Title: DG 18:2_20:4

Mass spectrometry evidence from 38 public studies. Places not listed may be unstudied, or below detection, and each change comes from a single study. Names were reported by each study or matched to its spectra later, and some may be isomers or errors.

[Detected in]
liver (Mus musculus) | 6 studies
blood plasma (Mus musculus) | 6 studies
blood plasma (Homo sapiens) | 5 studies
heart (Mus musculus) | 2 studies
basal ganglia (Mus musculus) | 2 studies
cerebellum (Mus musculus) | 2 studies
cerebral cortex (Mus musculus) | 2 studies
hippocampus (Mus musculus) | 2 studies
hypothalamus (Mus musculus) | 2 studies
medulla (Mus musculus) | 2 studies
midbrain (Mus musculus) | 2 studies
olfactory bulb (Mus musculus) | 2 studies
pons (Mus musculus) | 2 studies
thalamus (Mus musculus) | 2 studies
liver (Rattus norvegicus) | 2 studies
blood plasma (Canis lupus familiaris) | 1 study
whole body (Haemonchus contortus) | 1 study
dried blood spots (Homo sapiens) | 1 study
blood serum (Homo sapiens) | 1 study
adipose stem cells (Homo sapiens) | 1 study
umbilical cord blood plasma (Homo sapiens) | 1 study
feces (Homo sapiens) | 1 study
A549 cells (Homo sapiens) | 1 study
HT-1080 cells (Homo sapiens) | 1 study
adrenal gland (Mus musculus) | 1 study
kidney (Mus musculus) | 1 study
small intestine (Mus musculus) | 1 study
white adipose tissue (Mus musculus) | 1 study
feces (Mus musculus) | 1 study
liver tumor (Mus musculus) | 1 study
blood serum (Mus musculus) | 1 study
inguinal adipose tissue (Mus musculus) | 1 study
perigonadal adipose tissue (Mus musculus) | 1 study
lung (Mus musculus) | 1 study
heart ventricle (Mus musculus) | 1 study
white adipose tissue (Myotis lucifugus) | 1 study
blood serum (Rattus norvegicus) | 1 study
blood plasma (Rattus norvegicus) | 1 study
heart (Rattus norvegicus) | 1 study
kidney (Rattus norvegicus) | 1 study
lung (Rattus norvegicus) | 1 study

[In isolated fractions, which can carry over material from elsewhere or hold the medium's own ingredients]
kidney cortex, mitochondria (Rattus norvegicus) | 1 study

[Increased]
human A549 lung cancer cells with doxycycline-inducible NRF2 shRNA and rescue construct | doxycycline vs no doxycycline, luciferase construct | 1.7× (n=4)
blood plasma of adult male FVB/NJ mice | streptozotocin-induced diabetes (16 weeks) vs non-diabetic vehicle | 2.6× (n=6)
serum of adult male and female Sprague-Dawley rats | repeated closed-head impacts vs sham, 4 h after | 3× (n=11)
liver of male C57BL/6 mice at 24 weeks of diet | trans-fat diet vs control diet, 24 weeks | 5× (n=6)

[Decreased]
human A549 lung cancer cells with doxycycline-inducible NRF2 shRNA and rescue construct | NRF2 Neh4,5 mutant vs luciferase construct, both with doxycycline | 2× (n=4)
blood plasma of adult male FVB/N mice | swim training (4 weeks) vs non-swimming | 2.7× (n=6)
blood plasma of 26-week-old female mice | alkylglycerol diet vs standard chow, in non-transgenic mice | 1.7× (n=11)
blood plasma of 26-week-old male mice | alkylglycerol diet vs standard chow, in dilated cardiomyopathy | 2× (n=8)
heart of adult male F344 rats | 8 weeks of endurance training vs sedentary control | 1.8× (n=5)
left ventricle heart tissue of mice | infarct region 3 days after ischemia/reperfusion vs sham control | 2× (n=6)
kidney of 8-10 week old male C57BL/6J mice | Fads2 knockout vs wild type | 4.4× (n=3)
liver of adult male mice | chronic 10% CCl4 vs olive oil control | 2.5× (n=6)
ventricles of approximately 20-week-old female FVB/N mice | dnPI3K transgene (homozygous) vs non-transgenic, females | 1.7× (n=11)